# opn1sw2 – Opsin-1, short-wave-sensitive 2 in Danio rerio

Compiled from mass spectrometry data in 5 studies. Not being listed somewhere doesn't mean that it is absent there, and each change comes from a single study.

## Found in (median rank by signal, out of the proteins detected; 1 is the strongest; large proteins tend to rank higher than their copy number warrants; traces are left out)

• eye	rank 280 of 1700 (2 studies, 170 to 390)
• retina	rank 300 of 1300 (1 study)
• embryo	rank 2100 of 7700 (1 study)
• larva	rank 2200 of 6000 (1 study)

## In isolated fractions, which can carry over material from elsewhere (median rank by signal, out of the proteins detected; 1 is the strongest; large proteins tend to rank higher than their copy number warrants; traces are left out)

• retina photoreceptors, outer segments	rank 270 of 1000 (1 study)

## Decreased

• bbs1 knockout vs wild type [whole eyes of adult zebrafish]: 16-fold (n=4)